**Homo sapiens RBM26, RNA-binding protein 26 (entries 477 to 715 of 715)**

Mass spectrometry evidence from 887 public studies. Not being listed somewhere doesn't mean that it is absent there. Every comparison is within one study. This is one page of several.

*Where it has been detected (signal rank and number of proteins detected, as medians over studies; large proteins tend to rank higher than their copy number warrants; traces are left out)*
- synovial membrane: #3400 of 7000 (1 study)
- mammary xenograft tumor (Homo sapiens with Mus musculus): #3600 of 8100 (1 study)
- DU145 cells: #3200 of 6200 (2 studies, 2500 to 3900)
- iPSC-derived midbrain progenitor cells: #3300 of 6700 (1 study)
- prostate cancer organoids: #3400 of 7100 (1 study)
- RPTEC/TERT1 cells: #2600 of 4000 (1 study)
- MelJuSo cells: #3300 of 6700 (1 study)
- cardiac endothelial cells: #3800 of 8400 (1 study)
- coronary artery smooth muscle cells: #2600 of 4000 (1 study)
- H441 cells: #3600 of 7700 (2 studies, 3200 to 4100)
- monocyte-derived mature dendritic cells: #2600 of 3800 (1 study)
- NIH:OVCAR-3 cells: #2900 of 4900 (1 study)
- limbal epithelial stem cells: #2700 of 4100 (1 study)
- bronchial epithelial cells (Homo sapiens with Severe acute respiratory syndrome coronavirus 2): #3100 of 5400 (1 study)
- CaOV3 cells: #3000 of 5000 (1 study)
- AC16 cells: #3400 of 6500 (2 studies, 3000 to 3700)
- bronchial epithelial cells: #3100 of 5500 (1 study)
- blood outgrowth endothelial cells: #3800 of 8300 (1 study)
- monocyte-derived mature dendritic cells (Homo sapiens with Human alphaherpesvirus 2): #2600 of 3800 (1 study)
- liver endothelial cells: #3900 of 8400 (1 study)
- tonsil: #3000 of 5000 (1 study)
- A1847 cells: #2800 of 4400 (1 study)
- metastatic pancreatic ductal adenocarcinoma tumor: #3600 of 7000 (1 study)
- kidney organoids: #2800 of 4200 (1 study)
- 451Lu cells: #2700 of 4000 (1 study)
- monocyte-derived mature dendritic cells (Homo sapiens with Human alphaherpesvirus 1): #2700 of 3900 (1 study)
- OV231 cells: #3700 of 7200 (1 study)
- liver metastasis: #3700 of 7000 (1 study)
- DKFZ-BT66 cells: #3300 of 5700 (1 study)
- high-grade glioma: #3000 of 4600 (1 study)
- pleura: #3300 of 5500 (1 study)
- HPAF-II cells: #3100 of 4900 (1 study)
- bronchial epithelial cells (Homo sapiens with Severe acute respiratory syndrome-related coronavirus): #3300 of 5400 (1 study)
- aortic smooth muscle cells: #3200 of 5300 (1 study)
- HFFF2 cells: #3700 of 6700 (1 study)
- microglia: #3800 of 7200 (1 study)
- adrenal gland: #3800 of 6900 (2 studies, 3400 to 4100)
- Calu-3 cells: #3900 of 7400 (2 studies, 2900 to 4900)
- kidney tubulointerstitium: #3700 of 6800 (1 study)
- Capan-2 cells: #3200 of 4900 (1 study)
- iPSC-derived midbrain dopaminergic neurons: #3800 of 6800 (2 studies, 3600 to 4000)
- right atrium: #3300 of 5200 (1 study)
- SK-N-BE(2)-C cells: #3200 of 4700 (1 study)
- ovarian carcinoma: #3100 of 4400 (1 study)
- dermal lymphatic endothelial cells: #3200 of 4600 (1 study)
- umbilical vein endothelial cells: #3600 of 5900 (3 studies, 1900 to 3900)
- MDA-MB-231-LM2 cells: #3500 of 5600 (1 study)
- skin: #3400 of 5200 (1 study)
- Ewing sarcoma cells: #4000 of 7300 (1 study)
- blood neutrophils: #3400 of 5000 (1 study)
- CD4+ CAR-T cells: #3400 of 5100 (1 study)
- bladder cancer cell lines: #3400 of 4900 (1 study)
- myotubes: #3400 of 4800 (1 study)
- bone marrow mesenchymal stromal cells: #3800 of 5800 (1 study)
- jejunal enteroids: #4200 of 6700 (1 study)
- lung adenocarcinoma cells: #4300 of 7100 (2 studies, 3400 to 5300)
- liver spheroids: #4000 of 5900 (1 study)
- exocrine pancreas: #4200 of 6700 (1 study)
- hepatic stellate cells: #4100 of 6400 (1 study)
- synovial fibroblasts: #4000 of 6000 (1 study)
- soleus muscle: #4000 of 5800 (1 study)
- jejunal enterocytes: #4200 of 6200 (1 study)

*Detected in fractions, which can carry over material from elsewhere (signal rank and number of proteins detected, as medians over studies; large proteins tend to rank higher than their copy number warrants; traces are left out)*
- Huh7 cells, nucleus: #290 of 4200 (1 study)
- HEK293T cells, gel filtration complex fractions: #220 of 1500 (1 study)
- HAP1 cells, nucleus: #340 of 2400 (1 study)
- HEK293F cells, nucleus: #490 of 5100 (1 study)
- fibroblasts, nucleus (Homo sapiens with Murine respirovirus): #560 of 6600 (1 study)
- fibroblasts, nucleus: #560 of 6600 (1 study)
- pancreatic ductal adenocarcinoma cells, secretome: #410 of 3100 (1 study)
- SU-DHL-5 cells, chromatin: #540 of 3400 (1 study)
- HEK293 cells, nucleoplasm: #620 of 3700 (2 studies, 510 to 740)
- HEK293F cells, sucrose cushion pellet: #550 of 2000 (1 study)
- Jurkat cells, nucleus: #540 of 1900 (1 study)
- K562 cells, NP-40-soluble fraction: #910 of 5400 (1 study)
- HCT116 cells, nucleus: #600 of 2300 (1 study)
- P493-6 cells, membranes: #670 of 2700 (1 study)
- KBM-7 cells, chromatin: #890 of 3200 (1 study)
- U2OS cells, nucleus: #880 of 3100 (1 study)
- HEK293T cells, microsomes: #1400 of 6400 (1 study)
- naive pluripotent stem cells, chromatin: #1300 of 5600 (1 study)
- BEAS-2B cells, nucleus: #1100 of 3600 (1 study)
- HEK293 cells, chromatin: #1300 of 4500 (1 study)

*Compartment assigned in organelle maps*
- nucleus: U2OS cells, NCI-H1568 cells, NCI-H1975 cells, NCI-H2009 cells, NCI-H727 cells, Flp-In 293 cells, liver, HEK293 cells, SGBS preadipocytes, iNeurons, CFBE41o- cells

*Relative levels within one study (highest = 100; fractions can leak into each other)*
- bone cancer cell lines 100, autonomic ganglia cancer cell lines 97, haematopoietic and lymphoid cancer cell lines 90, upper aerodigestive tract cancer cell lines 79, down to thyroid cancer cells 43
- HCC1937 cells 100, HCC1954 cells 83, HCC70 cells 79, HCC1569 cells 79, down to MCF7 cells 57
- CAL-51 cells 100, HCC38 cells 82, BT-20 cells 78, T47D cells 73, down to MDA-MB-157 cells 51
- HCC1937 cells 100, MDA-MB-468 cells 89, SUM185PE cells 55, HCC1599 cells 48, down to HCC2157 cells 18
- embryoid bodies 100, induced pluripotent stem cells 84, foreskin fibroblasts 47
- embryoid bodies 100, embryonic stem cells 91, foreskin fibroblasts 58
- Mono-Mac-6 cells 100, MM6 cells 95, SET-2 cells 93, HEL92.1.7 cells 86, down to Kasumi-1 cells 45
- RPMI-7951 cells 100, A375 cells 94, SK-MEL-1 cells 58, SK-MEL-3 cells 53, down to SH-4 cells 47
- SU.86.86 cells 100, KYSE-270 cells 98, TT cells 75, COR-L24 cells 42
- HEK293T cells 100, Jurkat cells 77, CAL-33 cells 52, SK-N-AS cells 49
- HEK293T cells 100, HCT116 cells 75, U2OS cells 49, RPE1 cells 44
- SNU-387 cells 100, Huh7 cells 99, PLC/PRF/5 cells 99, PH5CH hepatocytes 86, down to HLE cells 37
- Jurkat cells 100, SK-MEL-147 cells 80, LPS141 cells 74, A431 cells 67, down to MCF7 cells 34
- SW1990 cells 100, MIA PaCa-2 cells 66, HPAC cells 53, Panc 10.05 cells 52, down to PANC-1 cells 37
- PH5CH-LTm cells 100, Huh7 cells 93, SNU-387 cells 93, PLC/PRF/5 cells 92, down to HLE cells 35
- A2780 cells 100, IGROV1 cells 86, OVSAHO cells 77, ES-2 cells 58, down to SK-OV-3 cells 35
- NOMO-1 cells 100, MOLM-16 cells 60, K562 cells 43
- fractions of HEK293T cells: whole 100, microsomes 54, SEC61b-positive ER membrane vesicles 31

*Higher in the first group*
- HIV-1 and SARS-CoV-2 co-infection vs mock — primary human brain astrocytes cultured from healthy cortical tissue — 1.4× (n=3)
- colorectal cancer vs adenoma — colorectal carcinoma tissue vs colorectal adenoma tissue — 1.8× (n=30)
- heat shock vs control — crude chromatin fraction of human HEK293 cells — 2× (n=3)
- HNF4A DNA-binding domain deletion vs wild type, at day 9 — hepatic progenitor cells (day 9 of differentiation) derived from human embryonic stem cells — 1.7× (n=4)
- vaccinia virus 18 h vs 18 h mock — human HFFF-TERT fibroblasts — 1.4× (n=3)
- 25 µM mitragynine (24 h) vs DMSO vehicle — human HT-29 colorectal adenocarcinoma cells — 2.1× (n=5)
- 50 µM mitragynine (24 h) vs DMSO vehicle — human HT-29 colorectal adenocarcinoma cells — 1.7× (n=5)
- day 3 vs day 0 of doxycycline-induced NGN3 differentiation — human NGN3-inducible iPSC-derived neurons (NGN3m line) differentiated in culture — 1.5× (n=3)
- day 7 of differentiation vs day 0 iPSCs — human Ff-I01 iPSCs differentiated into hepatocyte-like cells in 2D culture — 1.6× (n=3)
- hepatocellular carcinoma tumor vs adjacent non-tumor tissue — liver tissue from patients with hepatocellular carcinoma — 1.9× (n=124)
- lung tumor vs normal tumor-adjacent tissue — lung tissue of non-small cell lung cancer patients — 1.5× (n=25)
- doxycycline-induced expanded PABPN1 (Ala16) vs vehicle — cytosolic fraction of human MB135 myoblasts with inducible PABPN1 Ala16 — 2.3× (n=3)
- SW620 vs SW480 cells — human SW620 colorectal adenocarcinoma cells vs human SW480 colorectal adenocarcinoma cells — 1.4× (n=3)
- Pladienolide B (1.5 nM, 48 h) vs untreated — human SW620 colorectal adenocarcinoma cells — 1.3× (n=3)
- chronic vs acute stimulation at day 8 — in vitro stimulated primary human T cells — 1.9× (n=3)
- TNF plus cycloheximide (24 h) vs before treatment — culture supernatant of human THP-1 cells — quantified only in 24 h (n=4)
- TNF plus Smac mimetic plus IDN-6556 (7 h) vs untreated — culture supernatant of human U937 cells — 3.5× (n=4)

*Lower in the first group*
- BT-549 triple-negative breast cancer cells vs non-tumorigenic MCF-10A cells — human BT-549 breast cancer cells vs human MCF-10A breast epithelial cells — 1.7× (n=9)
- cortical organoids (BrainPhys medium) vs undifferentiated iPSCs — 10-week cortical organoids differentiated from human induced pluripotent stem cells vs human induced pluripotent stem cells (UCLiOO017-A-1 line) — 3.6× (n=3)
- conversion into adipocyte-like cells vs non-converted fibroblasts — normal human dermal fibroblasts cultured in vitro — 6× (n=6)
- 120 days of differentiation vs undifferentiated stem cells — human neocortex-derived neuroepithelial stem cell cultures — 1.7× (n=2)
- Barrett's esophagus vs normal esophagus — esophageal biopsies from humans — 3.4× (n=5)
- HSV-1 RF (3 h) vs mock — nuclear fraction of primary human foreskin fibroblasts — 1.9× (n=3)
- gefitinib-resistant HCC827/GR vs parental HCC827 — human HCC827 lung adenocarcinoma cells — 1.7× (n=3)
- CSC-enriched spheroids in serum-free 3D culture vs adherent parental cells in serum-containing medium — human HCT116 colorectal cancer cells — 2.1× (n=3)
- cysteine-free medium vs complete medium (24 h) — human HEK293T cells — 1.7× (n=4)
- HNF4A SUMO consensus motif mutant (K365R, D367A) vs wild type, at day 9 — hepatic progenitor cells (day 9 of differentiation) derived from human embryonic stem cells — 2.6× (n=4)
- venetoclax-azacitidine resistant subline vs parental — human HL-60 acute myeloid leukemia cells — 6× (n=4)
- Torin2 (24 h) vs DMSO — human HMC3 microglial cells — 1.7× (n=3)
- day 7 vs day 0 of differentiation — human imBMEP-A immortalized bone marrow erythroid progenitor cells — 1.5× (n=8)
- replicative senescent vs proliferative — NP-40-insoluble fraction of human IMR90 lung fibroblasts — 1.7× (n=4)
- replicative senescent vs proliferative, both ATP-supplemented — NP-40-insoluble fraction of human IMR90 lung fibroblasts — 1.6× (n=4)
- induced hepatocytes vs iPSCs, both control — induced hepatocytes differentiated from human iPSCs in culture vs human induced pluripotent stem cells — 1.7× (n=5)
- Ngn2-induced neurons (18 days) vs hiPSCs — human hiPSC-derived Ngn2-induced neurons vs human hiPSCs — 2.6× (n=2)
- day 40 neurons vs undifferentiated iPSCs — human iPSC-derived NGN2-induced glial-free excitatory neurons (igNeurons) differentiated from iPSCs — 3.1× (n=3)
- day 60 vs day 5 of maturation, cTnC D65A mutant — human iPSC-derived cardiomyocytes — 8.1× (n=3)
- iPSC-derived endothelial cells (day 21) vs undifferentiated iPSCs — human iPSC-derived endothelial cells vs human induced pluripotent stem cells — 1.9× (n=3)
- day 17 of differentiation vs day 0 — human induced pluripotent stem cells differentiated into keratinocytes in culture — 1.8× (n=5)
- day 21 of neuronal differentiation vs undifferentiated iPSCs — human KOLF2.1J iPSCs differentiated into neurons in culture — 1.6× (n=5)
- day 28 of neuronal differentiation vs undifferentiated iPSCs — human KOLF2.1J iPSCs differentiated into neurons in culture — 1.6× (n=5)
- day 21 of differentiation vs day 0 iPSCs — human Ff-I01 iPSCs differentiated into hepatocyte-like cells in 2D culture — 1.6× (n=3)
- heat shock (0 h recovery) vs mock shock — NP-40-soluble proteins of human K562 cells — 1.3× (n=3)
- LNCaP prostate cancer cells vs benign RWPE-1 cells, both in MEM — human LNCaP prostate cancer cells vs human RWPE-1 benign prostate epithelial cells — 1.7× (n=3)
- palbociclib (7 days) vs DMSO, in serum-containing medium — human MDA-MB-231 breast cancer cells — 1.7× (n=2)
- palbociclib (7 days) vs DMSO, serum-free medium for the last 24 h — human MDA-MB-231 breast cancer cells — 1.5× (n=3)
- MDA-MB-231 triple-negative breast cancer cells vs non-tumorigenic MCF-10A cells — human MDA-MB-231 breast cancer cells vs human MCF-10A breast epithelial cells — 2.4× (n=9)
- Plasmax vs DMEM culture medium — human MDA-MB-231BR breast cancer cells — quantified only in DMEM (n=3)
- wheldone (1 µM, 24 h) vs DMSO — human OV231 ovarian cancer cells — 1.7× (n=3)
- PC3 prostate cancer cells vs benign RWPE-1 cells, both in MEM — human PC3 prostate cancer cells vs human RWPE-1 benign prostate epithelial cells — 1.6× (n=3)
- retinoic acid (7 days) vs vehicle — human SH-SY5Y neuroblastoma cells — 12× (n=3)
- PMA-differentiated M0 macrophages vs undifferentiated THP-1 monocytes — PMA-differentiated human THP-1 macrophages vs human THP-1 cells — 1.6× (n=3)
- H2O2 (20 min) vs untreated — chromatin fraction of human U2OS cells — 1.5× (n=4)
- H2O2 (60 min) vs untreated — chromatin fraction of human U2OS cells — 1.8× (n=4)
- etoposide-resistant WERI-ETOR vs parental WERI-RB1 — human WERI-RB1 retinoblastoma cells — 2× (n=5)
- aging vs control — human WI-38 fibroblast cells — 1.8×

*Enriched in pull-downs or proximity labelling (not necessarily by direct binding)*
- HA-SARS-CoV ORF9b pull-down vs control pull-down — anti-HA pull-downs from human A549 cells expressing HA-tagged viral proteins — quantified only in SARS ORF9b (n=4)
- TCL1A antibody pull-down vs IgG isotype control — immunoprecipitates from human chronic lymphocytic leukemia cells vs immunoprecipitates from human B-cell lysates — quantified only in CLL TCL1A IP (n=3)
- XIST RNA FISH+ labeling vs control — streptavidin pull-downs of biotinylated proteins from fixed human cultured cells — 3.7× (n=3)
- LNA phosphorothioate SSO pull-down vs beads alone — streptavidin bead pull-downs from lysates of differentiated human KM571 muscle cells — quantified only in LNA SSO (n=3)
- tcDNA TSB-C1 pull-down vs beads alone — streptavidin bead pull-downs from lysates of differentiated human KM571 muscle cells — quantified only in tcDNA TSB-C1 (n=3)
- tcDNA TSB-T3 pull-down vs beads alone — streptavidin bead pull-downs from lysates of differentiated human KM571 muscle cells — quantified only in tcDNA TSB-T3 (n=3)
- BirA*-ARGLU1 pull-down vs BirA* alone, both vehicle-treated — BioID streptavidin pull-downs of BirA*-ARGLU1 from human Flp-In T-REx 293 cells vs streptavidin pull-downs of BirA* control from human Flp-In T-REx 293 cells — 19× (n=2)
- BirA*-ALKBH5 pull-down vs BirA* alone — streptavidin BioID pull-downs from human HEK293 T-REx Flp-In cells — 3.2× (n=3)
- ADAR1 p150 EAA mutant bait vs GFP control bait, no interferon — tagged-bait pull-downs from human Flp-In T-REx 293 cells — quantified only in p150 EAA untreated (n=3)
- RNA1.2 sense probe vs antisense probe — lncRNA RAP-MS pull-downs from human foreskin fibroblasts lytically infected with HCMV Toledo — quantified only in RNA1.2 sense (n=2)
- RNA4.9 sense probe vs antisense probe — lncRNA RAP-MS pull-downs from human foreskin fibroblasts lytically infected with HCMV Toledo — quantified only in RNA4.9 sense (n=2)
- RBM42-APEX2 pull-down vs parental control without APEX2, untreated — streptavidin pull-downs of biotinylated nuclear proteins from human HCT116 cells — 3× (n=3)
- RBM42-APEX2 pull-down vs parental control without APEX2, both etoposide-treated — streptavidin pull-downs of biotinylated nuclear proteins from human HCT116 cells — 2.3× (n=3)
- TurboID-MCL1 pull-down vs TurboID-GFP alone — streptavidin pull-downs from human HCT116 cells expressing TurboID-MCL1 vs streptavidin pull-downs from human HCT116 cells expressing TurboID-GFP — 27× (n=3)
- EYA4-APEX vs cytosolic APEX — APEX proximity-labelling streptavidin pull-downs from human HEK293 cells expressing mu-opioid receptor — 8.6× (n=3)
- full-length RNPS1-TurboID vs NLS-TurboID control — streptavidin pull-downs of biotinylated proteins from human HEK293 Flp-In T-REx cells expressing FLAG-TurboID constructs — 23× (n=4)
- RNPS1 C-terminal deletion-TurboID vs NLS-TurboID control — streptavidin pull-downs of biotinylated proteins from human HEK293 Flp-In T-REx cells expressing FLAG-TurboID constructs — 8.8× (n=4)
- RNPS1 RRM-TurboID vs NLS-TurboID control — streptavidin pull-downs of biotinylated proteins from human HEK293 Flp-In T-REx cells expressing FLAG-TurboID constructs — 6.3× (n=4)
- full-length RNPS1-UltraID vs NLS-UltraID control — streptavidin pull-downs of biotinylated proteins from human HEK293 Flp-In T-REx cells expressing Myc-UltraID constructs — quantified only in RNPS1 full-length (n=4)
- EHMT2-BirA*Flag pull-down vs BirA*Flag alone — streptavidin pull-downs from human HEK293 cells — 3.3× (n=3)
- tLT330-BirA*Flag pull-down vs BirA*Flag alone — streptavidin pull-downs from human HEK293 cells — 3× (n=3)
- BirA-PABPN1 pull-down vs mock, both with non-targeting siRNA — streptavidin pull-downs from human HEK 293-FT cells — quantified only in PABPN1 siNT (n=2)
- GlcNAz labeling vs no GlcNAz — GlcNAz click-chemistry pull-downs from human HEK293T cells — 5.1× (n=3)
- BmTyr with Cu labeling vs untransfected — human HEK293T cells, nucleus proximity-labeling samples — quantified only in BmTyr Cu (n=3)
- FLAG-SCRIB pull-down vs control pull-down — anti-FLAG pull-downs from human HEK293T cells — 30× (n=9)
- ZBTB11-GFP pull-down vs GFP alone — anti-GFP chromatin pull-downs from human HEK293T cells with doxycycline-induced GFP-tagged protein — quantified only in ZBTB11-GFP (n=2)
- ZBTB7A-GFP pull-down vs GFP alone — anti-GFP chromatin pull-downs from human HEK293T cells with doxycycline-induced GFP-tagged protein — quantified only in ZBTB7A-GFP (n=2)
- APEX2-SEC13 vs APEX2 alone, in TECPR2 mutant cells — human 293T cells expressing APEX2 alone or APEX2-tagged ER exit site components — quantified only in MUT SEC13 (n=4)
- GFP-WDFY2 pull-down vs GFP alone — GFP-Trap pull-downs from human hTERT-RPE1 cells stably expressing GFP-WDFY2 vs GFP-Trap pull-downs from human hTERT-RPE1 cells stably expressing GFP — quantified only in GFP-WDFY2 (n=3)
- MYB ChIP vs IgG ChIP, both DMSO-treated — ChIP pull-downs of crosslinked chromatin from human Jurkat cells — 2.5× (n=4)
- ERα-Flag BAR without doxycycline vs with doxycycline (ERα-Flag silenced) — anti-Flag BAR pull-downs from human MCF7-Tet-Off cells with inducible ERα-Flag — 8.6× (n=3)
- anti-BCOR pull-down vs rabbit IgG, DMSO-treated cells — RIME pull-downs from human OCI-Ly7 lymphoma cells — 2.8× (n=4)
- anti-PCGF6 pull-down vs rabbit IgG, DMSO-treated cells — RIME pull-downs from human OCI-Ly7 lymphoma cells — 4.9× (n=4)
- TurboID-TRIM52 pull-down vs TurboID-EGFP pull-down, both untreated — streptavidin pull-downs of biotinylated proteins from human RKO cells expressing TurboID-TRIM52 vs streptavidin pull-downs of biotinylated proteins from human RKO cells expressing TurboID-EGFP — 5.9× (n=3)
- poly(I:C) vs poly(C) — nucleic acid affinity pull-downs from lysates of human THP-1 cells — 6.1× (n=4)

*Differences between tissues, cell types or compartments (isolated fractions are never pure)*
- nucleus vs cytosol, resting cells — Homo sapiens CD4+ T cells — 4.4× higher (n=3)
- membrane/organelle fraction vs cytosol, resting cells — Homo sapiens CD4+ T cells — 3.6× higher (n=3)
- nucleus vs cytoplasm in mock-infected cells — Homo sapiens cultured cells — 3× higher (n=4)
- fibroblasts vs iPSCs — Homo sapiens — 1.7× lower (n=3)
- foreskin fibroblasts vs H9 embryonic stem cells — Homo sapiens — 1.5× lower (n=3)
- nuclear vs cytoplasmic fraction, mock-infected — Homo sapiens foreskin fibroblasts — 6× higher (n=3)
- nuclear fraction vs cytoplasmic fraction — Homo sapiens HEK293F cells — 15× higher (n=4)
- microsomes vs cell lysate — human HEK293T cells expressing cleavable epitope-tagged REEP5 — 1.5× lower (n=3)
- microsomes vs cell lysate — human HEK293T cells expressing cleavable epitope-tagged SEC61b — 2× lower (n=3)
- Huh-7 Lunet hepatoma cells vs HEK293 cells — Homo sapiens — 2.4× lower (n=4)
- HUVECs vs iPSCs — Homo sapiens — 2.1× lower (n=3)
- neurites vs somata, wild-type ZNF804A — Homo sapiens iPSC-derived cortical neurons — 2.6× lower (n=5)
- 100,000 g pellet vs 10,000 g pellet — extracellular vesicles from conditioned medium of human Jurkat cells — quantified only in 10K pellet (n=3)
- KURAMOCHI vs OVSAHO cells — Homo sapiens — 1.5× lower (n=6)
- CD44-negative GLAST-negative oligodendrocyte-like cells vs CD44-positive GLAST-positive astrocyte-like cells — sorted cells of the IDH1-mutant astrocytoma-derived line LGG275 after growth factor withdrawal — 1.6× higher (n=3)
- liver sinusoidal endothelial cells vs hepatocytes — Homo sapiens — 3.6× higher (n=3)
- nucleus vs whole cell input — human neural stem cells — 1.8× higher (n=4)
- nucleus vs cytosol — human neural stem cells — 1.8× higher (n=4)
- SCC-25 cells vs HSC-6 cells — Homo sapiens — 1.9× lower (n=3)
- skull vs pelvis — Homo sapiens — 2.4× higher (n=15)
- skull vs vertebra — Homo sapiens — 1.5× higher (n=15)

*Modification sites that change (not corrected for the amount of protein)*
- K510 acetylation (Q5T8P6): HDAC3 knockout with catalytically inactive HDAC3 vs wild type — human HAP1 cells — 1.4× higher (n=3)
- S127 phosphorylation (Q5T8P6): cardiac progenitor cell EVs (30 min) vs PBS — human HMEC-1 microvascular endothelial cells — 1.5× higher (n=3)
- S127 phosphorylation (Q5T8P6): cisplatin for 24 h vs untreated, V5 control cells — human OVCAR5 ovarian cancer cells — 2.3× higher (n=4)
- S127 phosphorylation (Q5T8P6): cisplatin for 24 h vs untreated, V5-CT45 cells — human OVCAR5 ovarian cancer cells — 1.9× higher (n=4)
- S164 phosphorylation (Q5T8P6): MRTX1257 (24 h) vs DMSO — human NCI-H358 lung cancer cells — 1.7× lower (n=4)
- S164 phosphorylation (Q5T8P6): vvDD-IL2 vaccinia virus infection vs mock — human PANC-1 pancreatic carcinoma cells — 2.7× higher (n=4)
- S518 phosphorylation (Q5T8P6): CT45 siRNA vs control siRNA, untreated — human 59M ovarian cancer cells — 2× lower (n=4)
- S518 phosphorylation (Q5T8P6): CT45 siRNA vs control siRNA, carboplatin — human 59M ovarian cancer cells — 1.8× lower (n=4)
- S518 phosphorylation (Q5T8P6): okadaic acid vs untreated — human retinal pigment epithelial cells — 2× higher (n=3)
- S518 phosphorylation (Q5T8P6): DYRK1B-SFB overexpression (doxycycline, 36 h) vs DYRK1B control line — human RPE1 epithelial cells — 2.7× higher (n=2)
- S518 phosphorylation (Q5T8P6): 4 days vs 0 min of differentiation — human pluripotent stem cells differentiating into cerebral organoids — 1.3× higher (n=4)
- S518 phosphorylation (Q5T8P6): 8 days vs 0 min of differentiation — human pluripotent stem cells differentiating into cerebral organoids — 1.4× higher (n=4)
- S608 phosphorylation (Q5T8P6): USP7 inhibitor (2 h) vs untreated — human retinal pigment epithelial cells — 1.4× higher (n=3)
- S608 phosphorylation (Q5T8P6): okadaic acid vs untreated — human retinal pigment epithelial cells — 2.2× higher (n=3)
- S616 phosphorylation (Q5T8P6): 30 min anti-IgM stimulation vs unstimulated, both with DMSO solvent — human BL-2 Burkitt lymphoma cells — 1.9× higher (n=2)
- S616 phosphorylation (Q5T8P6): 10% serum (10 min) vs untreated — human cardiac myocytes (HCM) in culture — 1.7× higher (n=4)
- S616 phosphorylation (Q5T8P6): Salmonella infection (30 min) vs uninfected — human HCT116 cells — 1.7× higher (n=3)
- S616 phosphorylation (Q5T8P6): monkeypox virus infection (24 h) vs mock — human foreskin fibroblast HFF-1 cells — quantified only in MPXV 24 h (n=5)
- S616 phosphorylation (Q5T8P6): SCF (30 min) vs untreated — human skin-derived mast cells cultured from skin — 3.5× higher (n=3)
- S616 phosphorylation (Q5T8P6): SCF (30 min) vs untreated — human skin-derived mast cells cultured from foreskin tissue — 3.5× higher (n=3)
- S616 phosphorylation (Q5T8P6): LB-100 (4 µM, 12 h) vs untreated — human SW-480 colorectal adenocarcinoma cells — 1.5× higher (n=4)
- S691 phosphorylation (Q5T8P6): DYRK1B-SFB overexpression (doxycycline, 36 h) vs DYRK1B control line — human RPE1 epithelial cells — 1.8× higher (n=2)
- S89 phosphorylation (Q5T8P6): 10% serum (10 min) vs untreated — human BT-474 cells — 17× higher (n=4)
- S89 phosphorylation (Q5T8P6): 10% serum (10 min) vs untreated — human MIA PaCa-2 cells — 14× lower (n=4)
- S92 phosphorylation (Q5T8P6): 10% serum (10 min) vs untreated — human cardiac myocytes (HCM) in culture — 21× higher (n=4)
- S92 phosphorylation (Q5T8P6): 10% serum (10 min) vs untreated — human HaCaT cells — 3.7× higher (n=4)
- S92 phosphorylation (Q5T8P6): 10% serum (10 min) vs untreated — human ML-1 cells — 5.2× higher (n=4)